ARIH1 E3 ubiquitin-protein ligase ARIH1 in Bos taurus

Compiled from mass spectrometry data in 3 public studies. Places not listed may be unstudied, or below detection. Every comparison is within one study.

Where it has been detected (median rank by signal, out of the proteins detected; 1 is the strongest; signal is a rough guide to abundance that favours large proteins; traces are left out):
  testis | rank 2700 of 4400 (1 study)
  kidney | rank 3400 of 5200 (1 study)
  myoblasts | rank 3400 of 4800 (1 study)